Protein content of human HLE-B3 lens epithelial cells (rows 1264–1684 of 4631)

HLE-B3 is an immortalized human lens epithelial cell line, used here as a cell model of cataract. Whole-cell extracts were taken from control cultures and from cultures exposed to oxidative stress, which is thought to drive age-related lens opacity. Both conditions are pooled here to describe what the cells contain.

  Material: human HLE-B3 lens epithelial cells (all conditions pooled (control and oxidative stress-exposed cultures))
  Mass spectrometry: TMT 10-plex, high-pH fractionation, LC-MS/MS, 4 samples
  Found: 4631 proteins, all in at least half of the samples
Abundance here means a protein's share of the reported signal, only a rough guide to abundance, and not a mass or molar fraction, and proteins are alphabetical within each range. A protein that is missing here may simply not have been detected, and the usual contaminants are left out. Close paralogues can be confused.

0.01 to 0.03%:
Gene	Protein name
AASDHPPT	L-aminoadipate-semialdehyde dehydrogenase-phosphopantetheinyl transferase
ABCF2	ATP-binding cassette sub-family F member 2
ACAT2	Acetyl-CoA acetyltransferase, cytosolic
ACO1	Cytoplasmic aconitate hydratase
ACOT9	Acyl-coenzyme A thioesterase 9, mitochondrial
ACSF2	Medium-chain acyl-CoA ligase ACSF2, mitochondrial
ACSL4	Long-chain-fatty-acid--CoA ligase 4
ACTR1A	Alpha-centractin
ADAM10	Disintegrin and metalloproteinase domain-containing protein 10
ADAM9	Disintegrin and metalloproteinase domain-containing protein 9
ADD1	Alpha-adducin
ADSL	Adenylosuccinate lyase
AGFG1	Arf-GAP domain and FG repeat-containing protein 1
AGK	Acylglycerol kinase, mitochondrial
AHSA1	Activator of 90 kDa heat shock protein ATPase homolog 1
AIFM1	Apoptosis-inducing factor 1, mitochondrial
AK1	Adenylate kinase isoenzyme 1
AKR7A2/AKR7L	Aflatoxin B1 aldehyde reductase member 2
AKT1	RAC-alpha serine/threonine-protein kinase
ALDH1L2	Mitochondrial 10-formyltetrahydrofolate dehydrogenase
ALDH3A2	Aldehyde dehydrogenase family 3 member A2
ALDH4A1	Delta-1-pyrroline-5-carboxylate dehydrogenase, mitochondrial
ALDOC	Fructose-bisphosphate aldolase C
ALG5	Dolichyl-phosphate beta-glucosyltransferase
ANKFY1	Rabankyrin-5
ANKLE2	Ankyrin repeat and LEM domain-containing protein 2
ANXA7	Annexin A7
AP1B1	AP-1 complex subunit beta-1
APEH	Acylamino-acid-releasing enzyme
ARGLU1	Arginine and glutamate-rich protein 1
ARL1	ADP-ribosylation factor-like protein 1
ARPC5	Actin-related protein 2/3 complex subunit 5
ASPSCR1	Tether containing UBX domain for GLUT4
ASS1	Argininosuccinate synthase
ATP13A1	Endoplasmic reticulum transmembrane helix translocase
ATP1B1	Sodium/potassium-transporting ATPase subunit beta-1
ATP1B3	Sodium/potassium-transporting ATPase subunit beta-3
ATP2C1	Calcium-transporting ATPase type 2C member 1
ATP6V0D1	V-type proton ATPase subunit d 1
ATP6V1B2	V-type proton ATPase subunit B, brain isoform
ATP6V1E1	V-type proton ATPase subunit E 1
AURKB	Aurora kinase B
BAIAP2	BAR/IMD domain-containing adapter protein 2
BBX	HMG box transcription factor BBX
BPTF	Nucleosome-remodeling factor subunit BPTF
C19orf53	Leydig cell tumor 10 kDa protein homolog
CAP2	Adenylyl cyclase-associated protein 2
CAPG	Macrophage-capping protein
CAPZA2	F-actin-capping protein subunit alpha-2
CASP3	Caspase-3
CAVIN2	Caveolae-associated protein 2
CBFB	Core-binding factor subunit beta
CBR1	Carbonyl reductase [NADPH] 1
CCDC50	Coiled-coil domain-containing protein 50
CCDC88A	Girdin
CCDC9B	Coiled-coil domain-containing protein 9B
CD151	CD151 antigen
CDK11B/CDK11A	Cyclin-dependent kinase 11B
CDKN2AIP	CDKN2A-interacting protein
CENPV	Centromere protein V
CFAP20	Cilia- and flagella-associated protein 20
CFDP1	Craniofacial development protein 1
CHD3	Chromodomain-helicase-DNA-binding protein 3
CHMP2B	Charged multivesicular body protein 2b
CISD2	CDGSH iron-sulfur domain-containing protein 2
CKAP2L	Cytoskeleton-associated protein 2-like
CLASP1	CLIP-associating protein 1
CLPB	Mitochondrial disaggregase
CLPTM1	Putative lipid scramblase CLPTM1
CMTR1	Cap-specific mRNA (nucleoside-2'-O-)-methyltransferase 1
COL18A1	Collagen alpha-1(XVIII) chain
COL4A1	Collagen alpha-1(IV) chain
COPS6	COP9 signalosome complex subunit 6
CORO1B	Coronin-1B
CPSF6	Cleavage and polyadenylation specificity factor subunit 6
CPT2	Carnitine O-palmitoyltransferase 2, mitochondrial
CSDE1	Cold shock domain-containing protein E1
CTBP1	C-terminal-binding protein 1
CTNNBL1	Beta-catenin-like protein 1
CTSB	Cathepsin B
CUL1	Cullin-1
CUL3	Cullin-3
CUL5	Cullin-5
CYC1	Cytochrome c1, heme protein, mitochondrial
CYCS	Cytochrome c
DAZAP1	DAZ-associated protein 1
DCUN1D1	DCN1-like protein 1
DCXR	L-xylulose reductase
DECR1	2,4-dienoyl-CoA reductase [(3E)-enoyl-CoA-producing], mitochondrial
DHFR/DHFR2	Dihydrofolate reductase
DHX8	ATP-dependent RNA helicase DHX8
DNAJA2	DnaJ homolog subfamily A member 2
DNAJB1	DnaJ homolog subfamily B member 1
DNAJB12	DnaJ homolog subfamily B member 12
DNAJC10	DnaJ homolog subfamily C member 10
DNAJC11	DnaJ homolog subfamily C member 11
DNAJC2	DnaJ homolog subfamily C member 2
DNASE2	Deoxyribonuclease-2-alpha
DNPEP	Aspartyl aminopeptidase
DPM1	Dolichol-phosphate mannosyltransferase subunit 1
DPP9	Dipeptidyl peptidase 9
DYNC1LI2	Cytoplasmic dynein 1 light intermediate chain 2
ECH1	Delta(3,5)-Delta(2,4)-dienoyl-CoA isomerase, mitochondrial
EGFR	Epidermal growth factor receptor
EHD2	EH domain-containing protein 2
EIF1/EIF1B	Eukaryotic translation initiation factor 1
EIF4G3	Eukaryotic translation initiation factor 4 gamma 3
EIF4H	Eukaryotic translation initiation factor 4H
ELOA	Elongin-A
EMC3	ER membrane protein complex subunit 3
EMC7	Endoplasmic reticulum membrane protein complex subunit 7
EMD	Emerin
ERBIN	Erbin
ERLIN2	Erlin-2
ETF1	Eukaryotic peptide chain release factor subunit 1
ETFA	Electron transfer flavoprotein subunit alpha, mitochondrial
EXOC2	Exocyst complex component 2
EXOC4	Exocyst complex component 4
FAM162A	Protein FAM162A
FANCI	Fanconi anemia group I protein
FDPS	Farnesyl pyrophosphate synthase
FECH	Ferrochelatase, mitochondrial
FIP1L1	Pre-mRNA 3'-end-processing factor FIP1
FKBP15	FK506-binding protein 15
FSTL1	Follistatin-related protein 1
FUBP1	Far upstream element-binding protein 1
GABPA	GA-binding protein alpha chain
GAK	Cyclin-G-associated kinase
GEMIN5	Gem-associated protein 5
GET3	ATPase GET3
GGH	Gamma-glutamyl hydrolase
GMNN	Geminin
GNAS	Guanine nucleotide-binding protein G(s) subunit alpha isoforms XLas
GNL3	Guanine nucleotide-binding protein-like 3
GOLGA3	Golgin subfamily A member 3
GOLIM4	Golgi integral membrane protein 4
GPATCH8	G patch domain-containing protein 8
GPKOW	G-patch domain and KOW motifs-containing protein
GPX8	Probable glutathione peroxidase 8
GRHPR	Glyoxylate reductase/hydroxypyruvate reductase
GRPEL1	GrpE protein homolog 1, mitochondrial
GRSF1	G-rich sequence factor 1
GSS	Glutathione synthetase
GTF2E2	Transcription initiation factor IIE subunit beta
GTF3C1	General transcription factor 3C polypeptide 1
GTPBP1	GTP-binding protein 1
HDGFL2	Hepatoma-derived growth factor-related protein 2
HEXA	Beta-hexosaminidase subunit alpha
HMGA1	High mobility group protein HMG-I/HMG-Y
HMGB3	High mobility group protein B3
HMGN1	Non-histone chromosomal protein HMG-14
HMOX2	Heme oxygenase 2
HPRT1	Hypoxanthine-guanine phosphoribosyltransferase
HSD17B10	3-hydroxyacyl-CoA dehydrogenase type-2
HSDL2	Hydroxysteroid dehydrogenase-like protein 2
HSPE1	10 kDa heat shock protein, mitochondrial
ILKAP	Integrin-linked kinase-associated serine/threonine phosphatase 2C
INCENP	Inner centromere protein
IPO7	Importin-7
IPO9	Importin-9
JPT2	Jupiter microtubule associated homolog 2
JUNB	Transcription factor JunB
JUP	Junction plakoglobin
KIF13B	Kinesin-like protein KIF13B
KIF23	Kinesin-like protein KIF23
KIF2A	Kinesin-like protein KIF2A
KIF2C	Kinesin-like protein KIF2C
KIFC1	Kinesin-like protein KIFC1
KRT8	Keratin, type II cytoskeletal 8
LCP1	Plastin-2
LEMD3	Inner nuclear membrane protein Man1
LGALS1	Galectin-1
LSM14A	Protein LSM14 homolog A
LUC7L	Putative RNA-binding protein Luc7-like 1
MAD1L1	Mitotic spindle assembly checkpoint protein MAD1
MAGED2	Melanoma-associated antigen D2
MAGOH/MAGOHB	Protein mago nashi homolog
MAP1S	Microtubule-associated protein 1S
MAP2K4	Dual specificity mitogen-activated protein kinase kinase 4
MAP4K4	Mitogen-activated protein kinase kinase kinase kinase 4
MAP7D1	MAP7 domain-containing protein 1
MAT2B	Methionine adenosyltransferase 2 subunit beta
MBD3	Methyl-CpG-binding domain protein 3
MCMBP	Mini-chromosome maintenance complex-binding protein
MCTS1/MCTS2	Malignant T-cell-amplified sequence 1
ME2	NAD-dependent malic enzyme, mitochondrial
MESD	LRP chaperone MESD
METAP2	Methionine aminopeptidase 2
MME	Neprilysin
MMP14	Matrix metalloproteinase-14
MORF4L1	Mortality factor 4-like protein 1
MRPL3	Large ribosomal subunit protein uL3m
MRPL39	Large ribosomal subunit protein mL39
MRPL47	Large ribosomal subunit protein uL29m
MRPS5	Small ribosomal subunit protein uS5m
MRPS7	Small ribosomal subunit protein uS7m
MTAP	S-methyl-5'-thioadenosine phosphorylase
MTHFD1L	Monofunctional C1-tetrahydrofolate synthase, mitochondrial
MTHFD2	Bifunctional methylenetetrahydrofolate dehydrogenase/cyclohydrolase, mitochondrial
MYEF2	Myelin expression factor 2
MYG1	MYG1 exonuclease
NAPA	Alpha-soluble NSF attachment protein
NAPG	Gamma-soluble NSF attachment protein
NBN	Nibrin
NCAM1	Neural cell adhesion molecule 1
NCBP2	Nuclear cap-binding protein subunit 2
NCBP3	Nuclear cap-binding protein subunit 3
NCLN	BOS complex subunit NCLN
NCOR2	Nuclear receptor corepressor 2
NDUFA10	NADH dehydrogenase [ubiquinone] 1 alpha subcomplex subunit 10, mitochondrial
NDUFA9	NADH dehydrogenase [ubiquinone] 1 alpha subcomplex subunit 9, mitochondrial
NDUFB10	NADH dehydrogenase [ubiquinone] 1 beta subcomplex subunit 10
NDUFB3	NADH dehydrogenase [ubiquinone] 1 beta subcomplex subunit 3
NDUFB6	NADH dehydrogenase [ubiquinone] 1 beta subcomplex subunit 6
NDUFB7	NADH dehydrogenase [ubiquinone] 1 beta subcomplex subunit 7
NDUFS1	NADH-ubiquinone oxidoreductase 75 kDa subunit, mitochondrial
NDUFS4	NADH dehydrogenase [ubiquinone] iron-sulfur protein 4, mitochondrial
NEDD4	E3 ubiquitin-protein ligase NEDD4
NELFA	Negative elongation factor A
NELFE	Negative elongation factor E
NEMF	Ribosome quality control complex subunit NEMF
NIBAN2	Protein Niban 2
NIPBL	Nipped-B-like protein
NME1	Nucleoside diphosphate kinase A
NNMT	Nicotinamide N-methyltransferase
NOL9	Polynucleotide 5'-hydroxyl-kinase NOL9
NPC2	NPC intracellular cholesterol transporter 2
NRAS	GTPase NRas
NRDC	Nardilysin
NUDCD3	NudC domain-containing protein 3
NUF2	Kinetochore protein Nuf2
NUP107	Nuclear pore complex protein Nup107
NUP160	Nuclear pore complex protein Nup160
NUP214	Nuclear pore complex protein Nup214
NUP37	Nucleoporin Nup37
NXF1	Nuclear RNA export factor 1
OCIAD1	OCIA domain-containing protein 1
OGT	UDP-N-acetylglucosamine--peptide N-acetylglucosaminyltransferase 110 kDa subunit
ORC2	Origin recognition complex subunit 2
P3H1	Prolyl 3-hydroxylase 1
PAK1IP1	p21-activated protein kinase-interacting protein 1
PAK4	Serine/threonine-protein kinase PAK 4
PALLD	Palladin
PALM2AKAP2	PALM2-AKAP2 fusion protein
PAPOLA	Poly(A) polymerase alpha
PARP2	Poly [ADP-ribose] polymerase 2
PARVA	Alpha-parvin
PCYT1A	Choline-phosphate cytidylyltransferase A
PDCD10	Programmed cell death protein 10
PDPR	Pyruvate dehydrogenase phosphatase regulatory subunit, mitochondrial
PHAX	Phosphorylated adapter RNA export protein
PHLDB1	Pleckstrin homology-like domain family B member 1
PHLDB2	Pleckstrin homology-like domain family B member 2
PITPNA	Phosphatidylinositol transfer protein alpha isoform
PLRG1	Pleiotropic regulator 1
PMM2	Phosphomannomutase 2
PMVK	Phosphomevalonate kinase
PNP	Purine nucleoside phosphorylase
POGLUT2	Protein O-glucosyltransferase 2
POLD1	DNA polymerase delta catalytic subunit
POLR1B	DNA-directed RNA polymerase I subunit RPA2
POP1	Ribonucleases P/MRP protein subunit POP1
PPAT	Amidophosphoribosyltransferase
PPFIA1	Liprin-alpha-1
PPIF	Peptidyl-prolyl cis-trans isomerase F, mitochondrial
PPIG	Peptidyl-prolyl cis-trans isomerase G
PPME1	Protein phosphatase methylesterase 1
PPP2R1B	Serine/threonine-protein phosphatase 2A 65 kDa regulatory subunit A beta isoform
PPP2R5D	Serine/threonine-protein phosphatase 2A 56 kDa regulatory subunit delta isoform
PPWD1	Peptidylprolyl isomerase domain and WD repeat-containing protein 1
PRDX4	Peroxiredoxin-4
PRPSAP2	Phosphoribosyl pyrophosphate synthase-associated protein 2
PRRC1	Protein PRRC1
PSMB5	Proteasome subunit beta type-5
PSMB6	Proteasome subunit beta type-6
PSME3IP1	PSME3-interacting protein
PTGR1	Prostaglandin reductase 1
PTRH2	Peptidyl-tRNA hydrolase 2, mitochondrial
PUM2	Pumilio homolog 2
PURB	Transcriptional regulator protein Pur-beta
RAB18	Ras-related protein Rab-18
RAB35	Ras-related protein Rab-35
RAB3GAP2	Rab3 GTPase-activating protein non-catalytic subunit
RAB5B	Ras-related protein Rab-5B
RAB5C	Ras-related protein Rab-5C
RABEP1	Rab GTPase-binding effector protein 1
RAI1	Retinoic acid-induced protein 1
RALA	Ras-related protein Ral-A
RAP2B	Ras-related protein Rap-2b
RAPH1	Ras-associated and pleckstrin homology domains-containing protein 1
RBBP6	E3 ubiquitin-protein ligase RBBP6
RBM15	RNA-binding protein 15
RBM17	Splicing factor 45
RBM22	Pre-mRNA-splicing factor RBM22
RBMS1/RBMS3	RNA-binding motif, single-stranded-interacting protein 1
RCC1	Regulator of chromosome condensation
REXO2	Oligoribonuclease, mitochondrial
RFC3	Replication factor C subunit 3
RHOA	Transforming protein RhoA
RIPK1	Receptor-interacting serine/threonine-protein kinase 1
RNF2	E3 ubiquitin-protein ligase RING2
RNMT	mRNA cap guanine-N(7) methyltransferase
RNPS1	RNA-binding protein with serine-rich domain 1
RPA2	Replication protein A 32 kDa subunit
RPL22	Large ribosomal subunit protein eL22
RPL37	Large ribosomal subunit protein eL37
RPL38	Large ribosomal subunit protein eL38
RPRD1A	Regulation of nuclear pre-mRNA domain-containing protein 1A
RPS12	Small ribosomal subunit protein eS12
RPSA	Small ribosomal subunit protein uS2
RRP1B	Ribosomal RNA processing protein 1 homolog B
RRS1	Ribosome biogenesis regulatory protein homolog
RSF1	Remodeling and spacing factor 1
RSRC2	Arginine/serine-rich coiled-coil protein 2
RTRAF	RNA transcription, translation and transport factor protein
SACM1L	Phosphatidylinositol-3-phosphatase SAC1
SAMHD1	Deoxynucleoside triphosphate triphosphohydrolase SAMHD1
SAP18	Histone deacetylase complex subunit SAP18
SCAF1	Splicing factor, arginine/serine-rich 19
SCAMP1	Secretory carrier-associated membrane protein 1
SCARB2	Lysosome membrane protein 2
SCP2	Sterol carrier protein 2
SCRIB	Protein scribble homolog
SDAD1	Protein SDA1 homolog
SDF2L1	Stromal cell-derived factor 2-like protein 1
SEC11A	Signal peptidase complex catalytic subunit SEC11A
SEL1L	Protein sel-1 homolog 1
SFSWAP	Splicing factor, suppressor of white-apricot homolog
SH3PXD2B	SH3 and PX domain-containing protein 2B
SHCBP1	SHC SH2 domain-binding protein 1
SHMT1	Serine hydroxymethyltransferase, cytosolic
SIN3A	Paired amphipathic helix protein Sin3a
SLC12A4	Solute carrier family 12 member 4
SLC1A5	Neutral amino acid transporter B(0)
SLC25A1	Tricarboxylate transport protein, mitochondrial
SLC25A11	Mitochondrial 2-oxoglutarate/malate carrier protein
SLC25A12	Electrogenic aspartate/glutamate antiporter SLC25A12, mitochondrial
SLC25A13	Electrogenic aspartate/glutamate antiporter SLC25A13, mitochondrial
SLC25A6	ADP/ATP translocase 3
SLC44A2	Choline transporter-like protein 2
SMAP	Small acidic protein
SMARCC1	SWI/SNF complex subunit SMARCC1
SMARCE1	SWI/SNF-related matrix-associated actin-dependent regulator of chromatin subfamily E member 1
SNAP23	Synaptosomal-associated protein 23
SNF8	Vacuolar-sorting protein SNF8
SNRNP40	U5 small nuclear ribonucleoprotein 40 kDa protein
SNRPC	U1 small nuclear ribonucleoprotein C
SNRPN/SNRPB	Small nuclear ribonucleoprotein-associated protein N
SNX3	Sorting nexin-3
SNX5	Sorting nexin-5
SON	Protein SON
SPATS2L	SPATS2-like protein
SPCS1	Signal peptidase complex subunit 1
SPCS3	Signal peptidase complex subunit 3
SPECC1L	Cytospin-A
SPIN1	Spindlin-1
SPTLC2	Serine palmitoyltransferase 2
SRSF11	Serine/arginine-rich splicing factor 11
SRSF6	Serine/arginine-rich splicing factor 6
STAT3	Signal transducer and activator of transcription 3
STAU2	Double-stranded RNA-binding protein Staufen homolog 2
STIM1	Stromal interaction molecule 1
STT3A	Dolichyl-diphosphooligosaccharide--protein glycosyltransferase subunit STT3A
STX5	Syntaxin-5
SUCLG2	Succinate--CoA ligase [GDP-forming] subunit beta, mitochondrial
SVIL	Supervillin
TACC1	Transforming acidic coiled-coil-containing protein 1
TAOK1	Serine/threonine-protein kinase TAO1
TBK1	Serine/threonine-protein kinase TBK1
TBL2	Transducin beta-like protein 2
TFIP11	Tuftelin-interacting protein 11
THOC1	THO complex subunit 1
THOC3	THO complex subunit 3
THOP1	Thimet oligopeptidase
TIPRL	TIP41-like protein
TLN2	Talin-2
TM9SF3	Transmembrane 9 superfamily member 3
TM9SF4	Transmembrane 9 superfamily member 4
TMED4	Transmembrane emp24 domain-containing protein 4
TMEM165	Putative divalent cation/proton antiporter TMEM165
TMOD3	Tropomodulin-3
TMTC3	Protein O-mannosyl-transferase TMTC3
TNPO3	Transportin-3
TNS3	Tensin-3
TOP2B	DNA topoisomerase 2-beta
TP53I3	Quinone oxidoreductase PIG3
TRA2B	Transformer-2 protein homolog beta
TRAP1	Heat shock protein 75 kDa, mitochondrial
TRIP10	Cdc42-interacting protein 4
TRIP13	Pachytene checkpoint protein 2 homolog
TRRAP	Transformation/transcription domain-associated protein
TSFM	Elongation factor Ts, mitochondrial
TUBGCP3	Gamma-tubulin complex component 3
TWF2	Twinfilin-2
UBE2E1	Ubiquitin-conjugating enzyme E2 E1
UBE2I	SUMO-conjugating enzyme UBC9
UBE2K	Ubiquitin-conjugating enzyme E2 K
UBE4A	Ubiquitin conjugation factor E4 A
UBLCP1	Ubiquitin-like domain-containing CTD phosphatase 1
UHRF1	E3 ubiquitin-protein ligase UHRF1
UHRF2	E3 ubiquitin-protein ligase UHRF2
UQCRFS1/UQCRFS1P1	Cytochrome b-c1 complex subunit Rieske, mitochondrial
USP15	Ubiquitin carboxyl-terminal hydrolase 15
UTP14A	U3 small nucleolar RNA-associated protein 14 homolog A
VPS26A	Vacuolar protein sorting-associated protein 26A
VPS33A	Vacuolar protein sorting-associated protein 33A
VRK1	Serine/threonine-protein kinase VRK1
VTA1	Vacuolar protein sorting-associated protein VTA1 homolog
VTI1A	Vesicle transport through interaction with t-SNAREs homolog 1A
WASHC2A	WASH complex subunit 2A
WDR33	pre-mRNA 3' end processing protein WDR33
WDR44	WD repeat-containing protein 44
WNK1	Serine/threonine-protein kinase WNK1
XPNPEP1	Xaa-Pro aminopeptidase 1
XPO7	Exportin-7
XRN2	5'-3' exoribonuclease 2
YES1	Tyrosine-protein kinase Yes
YY1	Transcriptional repressor protein YY1
ZC3H11A	Zinc finger CCCH domain-containing protein 11A
ZC3H14	Zinc finger CCCH domain-containing protein 14
ZMPSTE24	CAAX prenyl protease 1 homolog